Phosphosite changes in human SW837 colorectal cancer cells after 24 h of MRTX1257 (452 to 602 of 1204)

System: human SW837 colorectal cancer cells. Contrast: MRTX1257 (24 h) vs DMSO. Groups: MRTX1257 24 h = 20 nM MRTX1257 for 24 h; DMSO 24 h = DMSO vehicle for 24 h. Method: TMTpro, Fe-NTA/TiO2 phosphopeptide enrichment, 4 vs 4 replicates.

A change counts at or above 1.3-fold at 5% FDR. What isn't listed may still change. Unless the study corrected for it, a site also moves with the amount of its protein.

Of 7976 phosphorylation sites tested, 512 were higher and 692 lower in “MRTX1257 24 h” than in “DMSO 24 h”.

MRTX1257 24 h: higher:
CIR1 S305 (Corepressor interacting with RBPJ 1) [Q86X95]: 1.5x, q=0.03; ACIN1 T1332 (Apoptotic chromatin condensation inducer in the nucleus) [Q9UKV3]: 1.5x, q=0.01; TP53I11 S14 (Tumor protein p53-inducible protein 11) [O14683]: 1.5x, q=0.03; HDGFL2 S369 (Hepatoma-derived growth factor-related protein 2) [Q7Z4V5]: 1.5x, q=0.01; NIPBL T702 (Nipped-B-like protein) [Q6KC79]: 1.5x, q=0.005; SARG S565 (Specifically androgen-regulated gene protein) [Q9BW04]: 1.5x, q=0.02; FCHSD1 T452 (F-BAR and double SH3 domains protein 1) [Q86WN1]: 1.5x, q=0.03; PDS5B S1358 (Sister chromatid cohesion protein PDS5 homolog B) [Q9NTI5]: 1.5x, q=0.002; SARG S560 (Specifically androgen-regulated gene protein) [Q9BW04]: 1.5x, q=0.003; LLGL2 S961 (LLGL scribble cell polarity complex component 2) [Q6P1M3]: 1.5x, q=0.002; EIF4G1 S704 (Eukaryotic translation initiation factor 4 gamma 1) [Q04637]: 1.5x, q=0.005; CGN S155 (Cingulin) [Q9P2M7]: 1.5x, q=0.008; LARP1 S631 (La-related protein 1) [Q6PKG0]: 1.5x, q=0.01; PRKAB2 T40 (5'-AMP-activated protein kinase subunit beta-2) [O43741]: 1.5x, q=0.002; GPATCH8 S998 (G patch domain-containing protein 8) [Q9UKJ3]: 1.5x, q=0.003; NIBAN2 S696 (Protein Niban 2) [Q96TA1]: 1.5x, q=0.04; THRAP3 T324 (Thyroid hormone receptor-associated protein 3) [Q9Y2W1]: 1.5x, q=0.004; SAMTOR S18 (S-adenosylmethionine sensor upstream of mTORC1) [Q1RMZ1]: 1.5x, q=0.006; DDX10 S831 (Probable ATP-dependent RNA helicase DDX10) [Q13206]: 1.5x, q=0.01; LPIN2 S106 (Phosphatidate phosphatase LPIN2) [Q92539]: 1.5x, q=0.0006; HDAC2 S422 (Histone deacetylase 2) [Q92769]: 1.5x, q=0.05; PTGES3 S148 (Prostaglandin E synthase 3) [Q15185]: 1.5x, q=0.006; PCF11 S509 (Pre-mRNA cleavage complex 2 protein Pcf11) [O94913]: 1.5x, q=0.007; CASZ1 S57 (Zinc finger protein castor homolog 1) [Q86V15]: 1.5x, q=0.002; PPFIBP2 S387 (Liprin-beta-2) [Q8ND30]: 1.5x, q=0.005; RALBP1 S48 (RalA-binding protein 1) [Q15311]: 1.5x, q=0.04.
HDAC1 S423 (Histone deacetylase 1) [Q13547]: 1.5x, q=0.004; EIF5B Y134 (Eukaryotic translation initiation factor 5B) [O60841]: 1.5x, q=0.02; CYB5B S23 (Cytochrome b5 type B) [O43169]: 1.5x, q=0.02; ZMYND8 S475 (MYND-type zinc finger-containing chromatin reader ZMYND8) [Q9ULU4]: 1.5x, q=0.001; ARHGEF16 S227 (Rho guanine nucleotide exchange factor 16) [Q5VV41]: 1.5x, q=0.01; SRRM2 S780 (Serine/arginine repetitive matrix protein 2) [Q9UQ35]: 1.5x, q=0.004; PML S527 (Protein PML) [P29590]: 1.5x, q=0.001; TP53BP1 S1759 (TP53-binding protein 1) [Q12888]: 1.5x, q=0.03; SRRM2 T2738 (Serine/arginine repetitive matrix protein 2) [Q9UQ35]: 1.5x, q=0.01; SRRM1 S562 (Serine/arginine repetitive matrix protein 1) [Q8IYB3]: 1.5x, q=0.009; RECQL5 S488 (ATP-dependent DNA helicase Q5) [O94762]: 1.5x, q=0.006; CCDC9B S55 (Coiled-coil domain-containing protein 9B) [Q6ZUT6]: 1.5x, q=0.002; HSF1 S363 (Heat shock factor protein 1) [Q00613]: 1.5x, q=0.001; PPFIA1 S239 (Liprin-alpha-1) [Q13136]: 1.5x, q=0.02; LSR T501 (Lipolysis-stimulated lipoprotein receptor) [Q86X29]: 1.5x, q=0.008; SPTBN1 S2316 (Spectrin beta chain, non-erythrocytic 1) [Q01082]: 1.5x, q=0.005; PXN S250 (Paxillin) [P49023]: 1.5x, q=0.004; EIF5B S137 (Eukaryotic translation initiation factor 5B) [O60841]: 1.5x, q=0.008; CDHR5 S770 (Cadherin-related family member 5) [Q9HBB8]: 1.5x, q=0.008; DDX23 S106 (Probable ATP-dependent RNA helicase DDX23) [Q9BUQ8]: 1.5x, q=0.03; ACIN1 T414 (Apoptotic chromatin condensation inducer in the nucleus) [Q9UKV3]: 1.5x, q=0.01; TMCC3 T244 (Transmembrane and coiled-coil domain protein 3) [Q9ULS5]: 1.5x, q=0.006; SLC20A2 S261 (Sodium-dependent phosphate transporter 2) [Q08357]: 1.5x, q=0.008; C6orf132 S275 (Uncharacterized protein C6orf132) [Q5T0Z8]: 1.5x, q=0.004; TP53BP1 S640 (TP53-binding protein 1) [Q12888]: 1.5x, q=0.003; THRAP3 S939 (Thyroid hormone receptor-associated protein 3) [Q9Y2W1]: 1.5x, q=0.008.
CDK12 S325 (Cyclin-dependent kinase 12) [Q9NYV4]: 1.5x, q=0.004; EME1 S111 (Structure-specific endonuclease subunit EME1) [Q96AY2]: 1.5x, q=0.009; CDK12 S334 (Cyclin-dependent kinase 12) [Q9NYV4]: 1.5x, q=0.004; EIF5 S390 (Eukaryotic translation initiation factor 5) [P55010]: 1.5x, q=0.02; ACIN1 S595 (Apoptotic chromatin condensation inducer in the nucleus) [Q9UKV3]: 1.5x, q=0.02; SRSF1 S205 (Serine/arginine-rich splicing factor 1) [Q07955]: 1.5x, q=0.04; GRB7 S81 (Growth factor receptor-bound protein 7) [Q14451]: 1.5x, q=0.008; RRP15 S67 (RRP15-like protein) [Q9Y3B9]: 1.5x, q=0.03; PPIG S413 (Peptidyl-prolyl cis-trans isomerase G) [Q13427]: 1.5x, q=0.009; TP53BP1 S1462 (TP53-binding protein 1) [Q12888]: 1.5x, q=0.009; VGLL4 S101 (Transcription cofactor vestigial-like protein 4) [Q14135]: 1.5x, q=0.004; SP100 S191 (Nuclear autoantigen Sp-100) [P23497]: 1.5x, q=0.002; PPP1R13L S102 (RelA-associated inhibitor) [Q8WUF5]: 1.5x, q=0.02; PPP1R13L S140 (RelA-associated inhibitor) [Q8WUF5]: 1.5x, q=0.002; SP100 S231 (Nuclear autoantigen Sp-100) [P23497]: 1.5x, q=0.006; DEF6 T595 (Differentially expressed in FDCP 6 homolog) [Q9H4E7]: 1.4x, q=0.02; NCOR1 S158 (Nuclear receptor corepressor 1) [O75376]: 1.4x, q=0.005; PPP1R3D S78 (Protein phosphatase 1 regulatory subunit 3D) [O95685]: 1.4x, q=0.01; FAM83B S664 (Protein FAM83B) [Q5T0W9]: 1.4x, q=0.04; RNF223 S33 (RING finger protein 223) [E7ERA6]: 1.4x, q=0.05; GTF3C1 S1068 (General transcription factor 3C polypeptide 1) [Q12789]: 1.4x, q=0.005; PPP1R12A S445 (Protein phosphatase 1 regulatory subunit 12A) [O14974]: 1.4x, q=0.003; HDAC1 S421 (Histone deacetylase 1) [Q13547]: 1.4x, q=0.03; RBM20 S32 (RNA-binding protein 20) [Q5T481]: 1.4x, q=0.008.

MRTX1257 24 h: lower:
LARP4 S583 (La-related protein 4) [Q71RC2]: 1.6x, q=0.005; PTPN1 S295 (Tyrosine-protein phosphatase non-receptor type 1) [P18031]: 1.6x, q=0.005; AFF4 T834 (AF4/FMR2 family member 4) [Q9UHB7]: 1.6x, q=0.01; SKA3 S155 (Spindle and kinetochore-associated protein 3) [Q8IX90]: 1.6x, q=0.006; SHROOM3 S816 (Protein Shroom3) [Q8TF72]: 1.6x, q=0.01; NOLC1 T188 (Nucleolar and coiled-body phosphoprotein 1) [Q14978]: 1.6x, q=0.02; NUFIP2 S376 (FMR1-interacting protein NUFIP2) [Q7Z417]: 1.6x, q=0.007; MYBBP1A S1163 (Myb-binding protein 1A) [Q9BQG0]: 1.6x, q=0.002; EIF4B S219 (Eukaryotic translation initiation factor 4B) [P23588]: 1.6x, q=0.004; SMARCA5 S116 (SWI/SNF-related matrix-associated actin-dependent regulator of chromatin subfamily A member 5) [O60264]: 1.6x, q=0.0009; USP24 S1943 (Ubiquitin carboxyl-terminal hydrolase 24) [Q9UPU5]: 1.6x, q=0.003.
ATAD1 S317 (Outer mitochondrial transmembrane helix translocase) [Q8NBU5]: 1.6x, q=0.009; MCM4 T110 (DNA replication licensing factor MCM4) [P33991]: 1.6x, q=0.001; REXO4 S15 (RNA exonuclease 4) [Q9GZR2]: 1.6x, q=0.02; FTSJ1 S271 (tRNA (cytidine(32)/guanosine(34)-2'-O)-methyltransferase) [Q9UET6]: 1.6x, q=0.002; CHAMP1 S507 (Chromosome alignment-maintaining phosphoprotein 1) [Q96JM3]: 1.6x, q=0.007; POC5 S109 (Centrosomal protein POC5) [Q8NA72]: 1.6x, q=0.003; EDC3 S131 (Enhancer of mRNA-decapping protein 3) [Q96F86]: 1.6x, q=0.0009; APBB2 S229 (Amyloid beta precursor protein binding family B member 2) [Q92870]: 1.6x, q=0.03; ZNF217 T568 (Zinc finger protein 217) [O75362]: 1.6x, q=0.0009; CDCA3 S94 (Cell division cycle-associated protein 3) [Q99618]: 1.6x, q=0.006; NF1 S2597 (Neurofibromin) [P21359]: 1.6x, q=0.0008.
RB1 T356 (Retinoblastoma-associated protein) [P06400]: 1.6x, q=0.001; OFD1 S686 (Centriole and centriolar satellite protein OFD1) [O75665]: 1.6x, q=0.003; YTHDC2 S1202 (3'-5' RNA helicase YTHDC2) [Q9H6S0]: 1.6x, q=0.003; ZNF217 S570 (Zinc finger protein 217) [O75362]: 1.6x, q=0.0009; WRNIP1 S75 (ATPase WRNIP1) [Q96S55]: 1.6x, q=0.003; SPDL1 S515 (Protein Spindly) [Q96EA4]: 1.6x, q=0.003; RRP1B S732 (Ribosomal RNA processing protein 1 homolog B) [Q14684]: 1.6x, q=0.01; IRS1 S270 (Insulin receptor substrate 1) [P35568]: 1.6x, q=0.002; ALG3 S13 (Dol-P-Man:Man(5)GlcNAc(2)-PP-Dol alpha-1,3-mannosyltransferase) [Q92685]: 1.6x, q=0.003; SEC16A T2054 (Protein transport protein Sec16A) [O15027]: 1.6x, q=0.02; LARP1 T788 (La-related protein 1) [Q6PKG0]: 1.6x, q=0.002.
TOP2A S1377 (DNA topoisomerase 2-alpha) [P11388]: 1.5x, q=0.002; TPD52L1 S149 (Tumor protein D53) [Q16890]: 1.5x, q=0.04; TRIO S2417 (Triple functional domain protein) [O75962]: 1.5x, q=0.0003; AKAP10 S281 (A-kinase anchor protein 10, mitochondrial) [O43572]: 1.5x, q=0.001; TRIP12 S1036 (E3 ubiquitin-protein ligase TRIP12) [Q14669]: 1.5x, q=0.04; STK17A S20 (Serine/threonine-protein kinase 17A) [Q9UEE5]: 1.5x, q=0.01; RSF1 S473 (Remodeling and spacing factor 1) [Q96T23]: 1.5x, q=0.003; SEMA4B S818 (Semaphorin-4B) [Q9NPR2]: 1.5x, q=0.008; ACLY S455 (ATP-citrate synthase) [P53396]: 1.5x, q=0.01; DICER1 S1160 (Endoribonuclease Dicer) [Q9UPY3]: 1.5x, q=0.001; SLC4A2 S144 (Anion exchange protein 2) [P04920]: 1.5x, q=0.04.
ANKLE2 T541 (Ankyrin repeat and LEM domain-containing protein 2) [Q86XL3]: 1.5x, q=0.01; MGA S924 (MAX gene-associated protein) [Q8IWI9]: 1.5x, q=0.006; NCAPD3 S1384 (Condensin-2 complex subunit D3) [P42695]: 1.5x, q=0.02; PPP1R12A S507 (Protein phosphatase 1 regulatory subunit 12A) [O14974]: 1.5x, q=0.002; POLR3G S157 (DNA-directed RNA polymerase III subunit RPC7) [O15318]: 1.5x, q=0.005; TCOF1 S583 (Treacle protein) [Q13428]: 1.5x, q=0.02; RFC1 T506 (Replication factor C subunit 1) [P35251]: 1.5x, q=0.003; DSP S1127 (Desmoplakin) [P15924]: 1.5x, q=0.03; AHCTF1 S1232 (Protein ELYS) [Q8WYP5]: 1.5x, q=0.02; STAU2 S440 (Double-stranded RNA-binding protein Staufen homolog 2) [Q9NUL3]: 1.5x, q=0.004; CENPF S3023 (Centromere protein F) [P49454]: 1.5x, q=0.001.
TCOF1 S503 (Treacle protein) [Q13428]: 1.5x, q=0.008; UBR4 T1761 (E3 ubiquitin-protein ligase UBR4) [Q5T4S7]: 1.5x, q=0.02; NUCKS1 S181 (Nuclear ubiquitous casein and cyclin-dependent kinase substrate 1) [Q9H1E3]: 1.5x, q=0.004; ZC3HC1 S321 (Zinc finger C3HC-type protein 1) [Q86WB0]: 1.5x, q=0.009; PXN S106 (Paxillin) [P49023]: 1.5x, q=0.001; STUB1 S19 (E3 ubiquitin-protein ligase CHIP) [Q9UNE7]: 1.5x, q=0.002; EHBP1 S759 (EH domain-binding protein 1) [Q8NDI1]: 1.5x, q=0.002; MVB12A S232 (Multivesicular body subunit 12A) [Q96EY5]: 1.5x, q=0.02; NCL T76 (Nucleolin) [P19338]: 1.5x, q=0.02; MAF1 S75 (Repressor of RNA polymerase III transcription MAF1 homolog) [Q9H063]: 1.5x, q=0.001; MAP3K4 S431 (Mitogen-activated protein kinase kinase kinase 4) [Q9Y6R4]: 1.5x, q=0.004.
PHLDA2 S144 (Pleckstrin homology-like domain family A member 2) [Q53GA4]: 1.5x, q=0.004; UNG T60 (Uracil-DNA glycosylase) [P13051]: 1.5x, q=0.004; ZNF318 S527 (Zinc finger protein 318) [Q5VUA4]: 1.5x, q=0.01; NES S471 (Nestin) [P48681]: 1.5x, q=0.006; ERCC6L S1188 (DNA excision repair protein ERCC-6-like) [Q2NKX8]: 1.5x, q=0.01; HMGA1 T53 (High mobility group protein HMG-I/HMG-Y) [P17096]: 1.5x, q=0.007; DUSP16 S501 (Dual specificity protein phosphatase 16) [Q9BY84]: 1.5x, q=0.03; MSH6 S830 (DNA mismatch repair protein Msh6) [P52701]: 1.5x, q=0.005; TNKS1BP1 S1138 (182 kDa tankyrase-1-binding protein) [Q9C0C2]: 1.5x, q=0.004.